## 60S ribosomal protein L9 (5569529) in Aedes aegypti

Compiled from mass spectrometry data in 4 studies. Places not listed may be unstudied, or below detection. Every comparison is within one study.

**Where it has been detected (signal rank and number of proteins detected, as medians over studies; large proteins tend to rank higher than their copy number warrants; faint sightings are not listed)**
• larva: #56 of 860 (1 study)
• Aag-2 cells (Aedes aegypti with Chikungunya virus): #70 of 1300 (1 study)
• Aag-2 cells: #78 of 1400 (1 study)
• midgut: #150 of 2900 (1 study)
• adult female: #87 of 450 (1 study)
• embryo (Aedes aegypti with Wolbachia pipientis): #160 of 1000 (1 study)
• testis (Aedes aegypti with Wolbachia pipientis): #290 of 2400 (1 study)